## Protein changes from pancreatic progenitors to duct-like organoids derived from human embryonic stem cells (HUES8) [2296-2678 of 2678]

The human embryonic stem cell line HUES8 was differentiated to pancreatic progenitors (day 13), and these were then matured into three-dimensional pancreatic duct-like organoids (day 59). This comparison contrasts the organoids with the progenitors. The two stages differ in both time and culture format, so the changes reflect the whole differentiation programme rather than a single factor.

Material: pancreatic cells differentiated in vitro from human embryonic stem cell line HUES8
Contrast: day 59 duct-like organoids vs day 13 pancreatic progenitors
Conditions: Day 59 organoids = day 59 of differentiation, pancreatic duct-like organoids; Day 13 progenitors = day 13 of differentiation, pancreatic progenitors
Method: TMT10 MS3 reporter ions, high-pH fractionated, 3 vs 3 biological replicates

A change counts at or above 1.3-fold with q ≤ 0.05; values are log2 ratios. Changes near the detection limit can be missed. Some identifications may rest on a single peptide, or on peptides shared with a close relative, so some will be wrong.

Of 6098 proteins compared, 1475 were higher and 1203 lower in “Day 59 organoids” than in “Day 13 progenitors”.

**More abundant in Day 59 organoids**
gene	description	log2_ratio
SEC61B	Protein transport protein Sec61 subunit beta	+0.5
ZKSCAN1	Zinc finger protein with KRAB and SCAN domains 1	+0.5
RUFY2	RUN and FYVE domain-containing protein 2	+0.5
TNFRSF10B	Tumor necrosis factor receptor superfamily member 10B	+0.5
DDT	D-dopachrome decarboxylase	+0.5
TTC38	Tetratricopeptide repeat protein 38	+0.5
TRMT11	tRNA (guanine(10)-N(2))-methyltransferase TRMT11	+0.5
SUPV3L1	ATP-dependent RNA helicase SUPV3L1, mitochondrial	+0.5
YIPF4	Protein YIPF4	+0.5
RPP21	Ribonuclease P protein subunit p21	+0.5
MRPL40	Large ribosomal subunit protein mL40	+0.5
MICU2	Calcium uptake protein 2, mitochondrial	+0.5
MUT		+0.5
STT3A	Dolichyl-diphosphooligosaccharide--protein glycosyltransferase subunit STT3A	+0.5
EPT1		+0.5
RCN1	Reticulocalbin-1	+0.5
STOML2	Stomatin-like protein 2, mitochondrial	+0.5
PHB2	Prohibitin-2	+0.5
NT5DC3	5'-nucleotidase domain-containing protein 3	+0.5
SLMAP	Sarcolemmal membrane-associated protein	+0.5
RABGGTA	Geranylgeranyl transferase type-2 subunit alpha	+0.5
MRPL53	Large ribosomal subunit protein mL53	+0.5
FDPS	Farnesyl pyrophosphate synthase	+0.5
NFS1	Cysteine desulfurase	+0.5
ECI2	Enoyl-CoA delta isomerase 2	+0.5
PLEKHG3	Pleckstrin homology domain-containing family G member 3	+0.5
GPD2	Glycerol-3-phosphate dehydrogenase, mitochondrial	+0.5
ALG2	Alpha-1,3/1,6-mannosyltransferase ALG2	+0.5
LRCH1	Leucine-rich repeat and calponin homology domain-containing protein 1	+0.5
SPATS2L	SPATS2-like protein	+0.5
CNPY2	Protein canopy homolog 2	+0.5
ISCU	Iron-sulfur cluster assembly enzyme ISCU	+0.5
STT3B	Dolichyl-diphosphooligosaccharide--protein glycosyltransferase subunit STT3B	+0.5
GCOM1		+0.5
SLC2A1	Solute carrier family 2, facilitated glucose transporter member 1	+0.5
ATP6V0A2	V-type proton ATPase 116 kDa subunit a 2	+0.5
NAV2	Neuron navigator 2	+0.5
CLPB	Mitochondrial disaggregase	+0.5
MRPL18	Large ribosomal subunit protein uL18m	+0.5
PC	Pyruvate carboxylase, mitochondrial	+0.5
GAR1	H/ACA ribonucleoprotein complex subunit 1	+0.5
PPP1R2	Protein phosphatase inhibitor 2	+0.5
AP1M2	AP-1 complex subunit mu-2	+0.5
RAB22A	Ras-related protein Rab-22A	+0.5
TMF1	TATA element modulatory factor	+0.5
MRPL44	Large ribosomal subunit protein mL44	+0.5
AGK	Acylglycerol kinase, mitochondrial	+0.5
MRPS10	Small ribosomal subunit protein uS10m	+0.5
LAMP2	Lysosome-associated membrane glycoprotein 2	+0.5
CHCHD4	Mitochondrial intermembrane space import and assembly protein 40	+0.5
GORASP2	Golgi reassembly-stacking protein 2	+0.5
EPRS		+0.5
PNPT1	Polyribonucleotide nucleotidyltransferase 1, mitochondrial	+0.5
CFL2	Cofilin-2	+0.5
CHM	Rab proteins geranylgeranyltransferase component A 1	+0.5
UGGT2	UDP-glucose:glycoprotein glucosyltransferase 2	+0.5
MRPS26	Small ribosomal subunit protein mS26	+0.5
BCS1L	Mitochondrial chaperone BCS1	+0.5
LARS2	Leucine--tRNA ligase, mitochondrial	+0.5
NDUFB6	NADH dehydrogenase [ubiquinone] 1 beta subcomplex subunit 6	+0.5
GPAM	Glycerol-3-phosphate acyltransferase 1, mitochondrial	+0.5
ALDH5A1	Succinate-semialdehyde dehydrogenase, mitochondrial	+0.5
CDC42EP1	Cdc42 effector protein 1	+0.5
ACACA	Acetyl-CoA carboxylase 1	+0.5
SLC6A6	Sodium- and chloride-dependent taurine transporter	+0.5
GOLGA4	Golgin subfamily A member 4	+0.5
QRSL1	Glutamyl-tRNA(Gln) amidotransferase subunit A, mitochondrial	+0.5
CHCHD3	MICOS complex subunit MIC19	+0.5
AFG3L2	Mitochondrial inner membrane m-AAA protease component AFG3L2	+0.5
VAMP3	Vesicle-associated membrane protein 3	+0.5
PHB		+0.5
MRPL38	Large ribosomal subunit protein mL38	+0.5
CARS		+0.5
LGR4	Leucine-rich repeat-containing G-protein coupled receptor 4	+0.5
TIMM10	Mitochondrial import inner membrane translocase subunit Tim10	+0.5
AKR1A1	Aldo-keto reductase family 1 member A1	+0.5
CST3	Cystatin-C	+0.5
TRMT10C	tRNA methyltransferase 10 homolog C	+0.5
RAB3GAP2	Rab3 GTPase-activating protein non-catalytic subunit	+0.5
MRPL11	Large ribosomal subunit protein uL11m	+0.5
CNOT11	CCR4-NOT transcription complex subunit 11	+0.5
MRPL14	Large ribosomal subunit protein uL14m	+0.5
SLC25A11	Mitochondrial 2-oxoglutarate/malate carrier protein	+0.5
MRPS21	Small ribosomal subunit protein bS21m	+0.5
NDRG2	Protein NDRG2	+0.5
VPS29	Vacuolar protein sorting-associated protein 29	+0.5
RAB7A	Ras-related protein Rab-7a	+0.5
MIF	Macrophage migration inhibitory factor	+0.5
EHHADH	Peroxisomal bifunctional enzyme	+0.5
NARS2	Asparaginyl-tRNA synthetase	+0.5
RMDN1	Regulator of microtubule dynamics protein 1	+0.5
MAPK3	Mitogen-activated protein kinase 3	+0.5
AKAP11	A-kinase anchor protein 11	+0.5
ERMP1	Endoplasmic reticulum metallopeptidase 1	+0.5
RAP1B	Ras-related protein Rap-1b	+0.5
SPCS1	Signal peptidase complex subunit 1	+0.5
MRPL41	Large ribosomal subunit protein mL41	+0.5
CD55	Complement decay-accelerating factor	+0.5
ADCK1	AarF domain-containing protein kinase 1	+0.5
TFG	Protein TFG	+0.5
HNF1B	Hepatocyte nuclear factor 1-beta	+0.5
C18orf32	UPF0729 protein C18orf32	+0.5
PEPD	Xaa-Pro dipeptidase	+0.5
IKBIP	Inhibitor of nuclear factor kappa-B kinase-interacting protein	+0.5
MRPL37	Large ribosomal subunit protein mL37	+0.5
PREB	Guanine nucleotide-exchange factor SEC12	+0.5
PVR	Poliovirus receptor	+0.5
FAM91A1	Protein FAM91A1	+0.5
TM9SF3	Transmembrane 9 superfamily member 3	+0.5
DNAJC10	DnaJ homolog subfamily C member 10	+0.5
CLTC	Clathrin heavy chain 1	+0.5
SEC22B	Vesicle-trafficking protein SEC22b	+0.5
B4GALT7	Beta-1,4-galactosyltransferase 7	+0.5
CHUK	Inhibitor of nuclear factor kappa-B kinase subunit alpha	+0.5
SARS2	Serine--tRNA ligase, mitochondrial	+0.5
DNAJC13	DnaJ homolog subfamily C member 13	+0.5
PTRF		+0.5
WDR55	WD repeat-containing protein 55	+0.5
GADD45GIP1	Large ribosomal subunit protein mL64	+0.5
MOGS	Mannosyl-oligosaccharide glucosidase	+0.5
COG5	Conserved oligomeric Golgi complex subunit 5	+0.5
ANKMY2	Ankyrin repeat and MYND domain-containing protein 2	+0.5
PET112		+0.5
PHPT1	14 kDa phosphohistidine phosphatase	+0.5
DPM1	Dolichol-phosphate mannosyltransferase subunit 1	+0.5
MTHFD1L	Monofunctional C1-tetrahydrofolate synthase, mitochondrial	+0.5
PEX14	Peroxisomal membrane protein PEX14	+0.5
RPS2	Small ribosomal subunit protein uS5	+0.5
GALK1	Galactokinase	+0.5
NAPA	Alpha-soluble NSF attachment protein	+0.5
AARS2	Alanine--tRNA ligase, mitochondrial	+0.5
ZNF462	Zinc finger protein 462	+0.4
GOSR1	Golgi SNAP receptor complex member 1	+0.4
IDH1	Isocitrate dehydrogenase [NADP] cytoplasmic	+0.4
UBA6	Ubiquitin-like modifier-activating enzyme 6	+0.4
INPP5K	Inositol polyphosphate 5-phosphatase K	+0.4
CHDH	Choline dehydrogenase, mitochondrial	+0.4
MAN1A2	Mannosyl-oligosaccharide 1,2-alpha-mannosidase IB	+0.4
TM9SF2	Transmembrane 9 superfamily member 2	+0.4
TACO1	Translational activator of cytochrome c oxidase 1	+0.4
LASP1	LIM and SH3 domain protein 1	+0.4
NADK2	NAD kinase 2, mitochondrial	+0.4
ISYNA1	Inositol-3-phosphate synthase 1	+0.4
MRPL4	Large ribosomal subunit protein uL4m	+0.4
TRUB1	Pseudouridylate synthase TRUB1	+0.4
QTRT1	Queuine tRNA-ribosyltransferase catalytic subunit 1	+0.4
WDR25	WD repeat-containing protein 25	+0.4
CBR3	Carbonyl reductase [NADPH] 3	+0.4
TBC1D23	TBC1 domain family member 23	+0.4
MYO19	Unconventional myosin-XIX	+0.4
TOMM5	Mitochondrial import receptor subunit TOM5 homolog	+0.4
RAB24	Ras-related protein Rab-24	+0.4
SBDS	Ribosome maturation protein SBDS	+0.4
MVD	Diphosphomevalonate decarboxylase	+0.4
ABCB7	Iron-sulfur clusters transporter ABCB7, mitochondrial	+0.4
LIN7C	Protein lin-7 homolog C	+0.4
MRPL3	Large ribosomal subunit protein uL3m	+0.4
AIMP1	Aminoacyl tRNA synthase complex-interacting multifunctional protein 1	+0.4
CCS	Copper chaperone for superoxide dismutase	+0.4
VKORC1	Vitamin K epoxide reductase complex subunit 1	+0.4
PIK3C2B	Phosphatidylinositol 4-phosphate 3-kinase C2 domain-containing subunit beta	+0.4
TPD52L2	Tumor protein D54	+0.4
AUH	Methylglutaconyl-CoA hydratase, mitochondrial	+0.4
PRKAA1	5'-AMP-activated protein kinase catalytic subunit alpha-1	+0.4
MRPL51	Large ribosomal subunit protein mL51	+0.4
MECR	Enoyl-[acyl-carrier-protein] reductase, mitochondrial	+0.4
SH3GLB2	Endophilin-B2	+0.4
REEP3	Receptor expression-enhancing protein 3	+0.4
PSMG4	Proteasome assembly chaperone 4	+0.4
ARPC2	Actin-related protein 2/3 complex subunit 2	+0.4
MINK1	Misshapen-like kinase 1	+0.4
TIMM10B	Mitochondrial import inner membrane translocase subunit Tim10 B	+0.4
HSPG2	Basement membrane-specific heparan sulfate proteoglycan core protein	+0.4
JTB	Protein JTB	+0.4
DERA	Deoxyribose-phosphate aldolase	+0.4
GPI	Glucose-6-phosphate isomerase	+0.4
LRPAP1	Alpha-2-macroglobulin receptor-associated protein	+0.4
MVB12A	Multivesicular body subunit 12A	+0.4
CAPNS1	Calpain small subunit 1	+0.4
LRRC59	Leucine-rich repeat-containing protein 59	+0.4
MYO1D	Unconventional myosin-Id	+0.4
RAB3GAP1	Rab3 GTPase-activating protein catalytic subunit	+0.4
SEC24A	Protein transport protein Sec24A	+0.4
FAM114A1	Protein NOXP20	+0.4
GRB7	Growth factor receptor-bound protein 7	+0.4
C1orf52	UPF0690 protein C1orf52	+0.4
IMMT	MICOS complex subunit MIC60	+0.4
IRS1	Insulin receptor substrate 1	+0.4
GCLM	Glutamate--cysteine ligase regulatory subunit	+0.4
ARPC4-TTLL3		+0.4
RBKS	Ribokinase	+0.4
COG8	Conserved oligomeric Golgi complex subunit 8	+0.4
ATAD3B	ATPase family AAA domain-containing protein 3B	+0.4
MRPL13	Large ribosomal subunit protein uL13m	+0.4
PPP1R9A	Neurabin-1	+0.4
BLOC1S3	Biogenesis of lysosome-related organelles complex 1 subunit 3	+0.4
AK3	GTP:AMP phosphotransferase AK3, mitochondrial	+0.4
PRKAR2A	cAMP-dependent protein kinase type II-alpha regulatory subunit	+0.4
MAN2A1	Alpha-mannosidase 2	+0.4
PPM1H	Protein phosphatase 1H	+0.4
VPS4B	Vacuolar protein sorting-associated protein 4B	+0.4
NMRAL1	NmrA-like family domain-containing protein 1	+0.4
TOMM70A		+0.4
AMPD2	AMP deaminase 2	+0.4
MRPL35	Large ribosomal subunit protein bL35m	+0.4
TNIK	TRAF2 and NCK-interacting protein kinase	+0.4
AIMP2	Aminoacyl tRNA synthase complex-interacting multifunctional protein 2	+0.4
GCC2	GRIP and coiled-coil domain-containing protein 2	+0.4
SMAP2	Stromal membrane-associated protein 2	+0.4
TSPAN13	Tetraspanin-13	+0.4
ANK3	Ankyrin-3	+0.4
VTA1	Vacuolar protein sorting-associated protein VTA1 homolog	+0.4
PDHB	Pyruvate dehydrogenase E1 component subunit beta, mitochondrial	+0.4
PYGB	Glycogen phosphorylase, brain form	+0.4
PDPR	Pyruvate dehydrogenase phosphatase regulatory subunit, mitochondrial	+0.4
PLEKHA7	Pleckstrin homology domain-containing family A member 7	+0.4
FUCA1	Tissue alpha-L-fucosidase	+0.4
C19orf52		+0.4
STX18	Syntaxin-18	+0.4
RAB21	Ras-related protein Rab-21	+0.4
FAM8A1	Protein FAM8A1	+0.4
MRPS27	Small ribosomal subunit protein mS27	+0.4
MAN1B1	Endoplasmic reticulum mannosyl-oligosaccharide 1,2-alpha-mannosidase	+0.4
SEC63	Translocation protein SEC63 homolog	+0.4
BCAT2	Branched-chain-amino-acid aminotransferase, mitochondrial	+0.4
UQCC2	Ubiquinol-cytochrome c reductase complex assembly factor 2	+0.4
NECAP1	Adaptin ear-binding coat-associated protein 1	+0.4
HOOK1	Protein Hook homolog 1	+0.4
CLTA	Clathrin light chain A	+0.4
MRPL16	Large ribosomal subunit protein uL16m	+0.4
PTPN11	Tyrosine-protein phosphatase non-receptor type 11	+0.4
MRPL47	Large ribosomal subunit protein uL29m	+0.4
DENR	Density-regulated protein	+0.4
TMEM106B	Transmembrane protein 106B	+0.4
SCAMP2	Secretory carrier-associated membrane protein 2	+0.4
VKORC1L1	Vitamin K epoxide reductase complex subunit 1-like protein 1	+0.4
MRPL45	Large ribosomal subunit protein mL45	+0.4
MTDH	Protein LYRIC	+0.4
FAM169A	Soluble lamin-associated protein of 75 kDa	+0.4
NIPSNAP3A	Protein NipSnap homolog 3A	+0.4
MBOAT7	Membrane-bound acylglycerophosphatidylinositol O-acyltransferase MBOAT7	+0.4
VCL	Vinculin	+0.4
ATP6V1G1	V-type proton ATPase subunit G 1	+0.4
ABCF1	ATP-binding cassette sub-family F member 1	+0.4
C6orf132	Uncharacterized protein C6orf132	+0.4
PTDSS1	Phosphatidylserine synthase 1	+0.4
PLS3	Plastin-3	+0.4
SOX4	Transcription factor SOX-4	+0.4
PDCD6IP	Programmed cell death 6-interacting protein	+0.4
TMEM41A	Transmembrane protein 41A	+0.4
TKT	Transketolase	+0.4
EDEM3	ER degradation-enhancing alpha-mannosidase-like protein 3	+0.4
PDE12	2',5'-phosphodiesterase 12	+0.4
MRPL21	Large ribosomal subunit protein bL21m	+0.4
KDM4B	Lysine-specific demethylase 4B	+0.4
MGRN1	E3 ubiquitin-protein ligase MGRN1	+0.4
MRPS9	Small ribosomal subunit protein uS9m	+0.4
SLC3A2	Amino acid transporter heavy chain SLC3A2	+0.4
MRPL19	Large ribosomal subunit protein bL19m	+0.4
CHMP5	Charged multivesicular body protein 5	+0.4
TBCEL	Tubulin-specific chaperone cofactor E-like protein	+0.4
FAF2	FAS-associated factor 2	+0.4
TDRP	Testis development-related protein	+0.4
TOR1B	Torsin-1B	+0.4
DSP	Desmoplakin	+0.4
SELK		+0.4
XPNPEP3	Xaa-Pro aminopeptidase 3	+0.4
RRBP1	Ribosome-binding protein 1	+0.4
SLC26A6	Solute carrier family 26 member 6	+0.4
CCBL1		+0.4
BZW2	eIF5-mimic protein 1	+0.4
UBXN6	UBX domain-containing protein 6	+0.4
SAMHD1	Deoxynucleoside triphosphate triphosphohydrolase SAMHD1	+0.4
AIP	AH receptor-interacting protein	+0.4
SETD2	Histone-lysine N-methyltransferase SETD2	+0.4
ZCCHC6		+0.4
ATP6V1E1	V-type proton ATPase subunit E 1	+0.4
TMED1	Transmembrane emp24 domain-containing protein 1	+0.4
ASAP2	Arf-GAP with SH3 domain, ANK repeat and PH domain-containing protein 2	+0.4
COA6	Cytochrome c oxidase assembly factor 6 homolog	+0.4
RAB1B	Ras-related protein Rab-1B	+0.4
RAB25	Ras-related protein Rab-25	+0.4
SLK	STE20-like serine/threonine-protein kinase	+0.4
HSD17B7	3-keto-steroid reductase/17-beta-hydroxysteroid dehydrogenase 7	+0.4
C10orf32		+0.4
CLTB	Clathrin light chain B	+0.4
TMEM181	Transmembrane protein 181	+0.4
ESD	S-formylglutathione hydrolase	+0.4
LRPPRC	Leucine-rich PPR motif-containing protein, mitochondrial	+0.4
TSTD1	Thiosulfate:glutathione sulfurtransferase	+0.4
MYOF	Myoferlin	+0.4
FBXO2	F-box only protein 2	+0.4
SH3BP5L	SH3 domain-binding protein 5-like	+0.4
CYB5A	Cytochrome b5	+0.4
EEF1E1	Eukaryotic translation elongation factor 1 epsilon-1	+0.4
ARFGEF1	Brefeldin A-inhibited guanine nucleotide-exchange protein 1	+0.4
ARMCX3	Armadillo repeat-containing X-linked protein 3	+0.4
ANXA2	Annexin A2	+0.4
LIG4	DNA ligase 4	+0.4
CUTA	Protein CutA	+0.4
CLK4	Dual specificity protein kinase CLK4	+0.4
DDRGK1	DDRGK domain-containing protein 1	+0.4
SCRN2	Secernin-2	+0.4
LENG8	Leukocyte receptor cluster member 8	+0.4
LAMP1	Lysosome-associated membrane glycoprotein 1	+0.4
SLIT3	Slit homolog 3 protein	+0.4
MRPL39	Large ribosomal subunit protein mL39	+0.4
RABGAP1	Rab GTPase-activating protein 1	+0.4
MRPS35	Small ribosomal subunit protein mS35	+0.4
RPUSD3	Mitochondrial mRNA pseudouridine synthase RPUSD3	+0.4
CYFIP2	Cytoplasmic FMR1-interacting protein 2	+0.4
GOT2	Aspartate aminotransferase, mitochondrial	+0.4
MRPL49	Large ribosomal subunit protein mL49	+0.4
MARS		+0.4
TNPO2	Transportin-2	+0.4
VPS41	Vacuolar protein sorting-associated protein 41 homolog	+0.4
ARPC3	Actin-related protein 2/3 complex subunit 3	+0.4
LYRM4	LYR motif-containing protein 4	+0.4
CHCHD1	Small ribosomal subunit protein mS37	+0.4
MTCH2	Mitochondrial carrier homolog 2	+0.4
AP1B1	AP-1 complex subunit beta-1	+0.4
TMUB1	Transmembrane and ubiquitin-like domain-containing protein 1	+0.4
C1GALT1C1	C1GALT1-specific chaperone 1	+0.4
ALG1	Chitobiosyldiphosphodolichol beta-mannosyltransferase	+0.4
DPP7	Dipeptidyl peptidase 2	+0.4
SUMF2	Inactive C-alpha-formylglycine-generating enzyme 2	+0.4
NAT1	Arylamine N-acetyltransferase 1	+0.4

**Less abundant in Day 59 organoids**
gene	protein_name	log2_ratio
CSNK2B	Casein kinase II subunit beta	-0.4
ALG9	Alpha-1,2-mannosyltransferase ALG9	-0.4
PRPF39	Pre-mRNA-processing factor 39	-0.4
RIOK2	Serine/threonine-protein kinase RIO2	-0.4
CRNKL1	Crooked neck-like protein 1	-0.4
CPSF3	Cleavage and polyadenylation specificity factor subunit 3	-0.4
LEPRE1		-0.4
DDA1	DET1- and DDB1-associated protein 1	-0.4
IPO9	Importin-9	-0.4
NVL	Nuclear valosin-containing protein-like	-0.4
SNRNP35	U11/U12 small nuclear ribonucleoprotein 35 kDa protein	-0.4
UBE2D1	Ubiquitin-conjugating enzyme E2 D1	-0.4
PRDX6	Peroxiredoxin-6	-0.4
SAP130	Histone deacetylase complex subunit SAP130	-0.4
TTI1	TELO2-interacting protein 1 homolog	-0.4
PRC1	Protein regulator of cytokinesis 1	-0.4
CBLL1	E3 ubiquitin-protein ligase Hakai	-0.4
MED15	Mediator of RNA polymerase II transcription subunit 15	-0.4
HOOK3	Protein Hook homolog 3	-0.4
DHX40	Probable ATP-dependent RNA helicase DHX40	-0.4
AGL	Glycogen debranching enzyme	-0.4
ANKRD28	Serine/threonine-protein phosphatase 6 regulatory ankyrin repeat subunit A	-0.4
AAMDC	Mth938 domain-containing protein	-0.4
ANP32B	Acidic leucine-rich nuclear phosphoprotein 32 family member B	-0.4
RRM2	Ribonucleoside-diphosphate reductase subunit M2	-0.4
LSM14A	Protein LSM14 homolog A	-0.4
FKBP7	Peptidyl-prolyl cis-trans isomerase FKBP7	-0.4
PAAF1	Proteasomal ATPase-associated factor 1	-0.4
NUDT5	ADP-sugar pyrophosphatase	-0.4
LUC7L3	Luc7-like protein 3	-0.4
PHAX	Phosphorylated adapter RNA export protein	-0.4
AHDC1	Transcription factor Gibbin	-0.4
PRMT9	Protein arginine N-methyltransferase 9	-0.4
NRD1		-0.4
GABPB1	GA-binding protein subunit beta-1	-0.4
RACGAP1	Rac GTPase-activating protein 1	-0.4
PPP1R3D	Protein phosphatase 1 regulatory subunit 3D	-0.4
YWHAQ	14-3-3 protein theta	-0.4
PUF60	Poly(U)-binding-splicing factor PUF60	-0.4
SF3B2	Splicing factor 3B subunit 2	-0.4
DHX9	ATP-dependent RNA helicase A	-0.4
ZNF318	Zinc finger protein 318	-0.4
MMTAG2	Multiple myeloma tumor-associated protein 2	-0.4
ESPN	Espin	-0.4
NBN	Nibrin	-0.4
C12orf57	Protein C10	-0.4
POLE4	DNA polymerase epsilon subunit 4	-0.4
COPS7B	COP9 signalosome complex subunit 7b	-0.4
MAP3K4	Mitogen-activated protein kinase kinase kinase 4	-0.4
ZCCHC11		-0.4
RNF40	E3 ubiquitin-protein ligase BRE1B	-0.4
PRKD1	Serine/threonine-protein kinase D1	-0.4
NR2F6	Nuclear receptor subfamily 2 group F member 6	-0.4
TUSC2	Tumor suppressor candidate 2	-0.4
SMARCB1	SWI/SNF-related matrix-associated actin-dependent regulator of chromatin subfamily B member 1	-0.4
MB21D2	Nucleotidyltransferase MB21D2	-0.4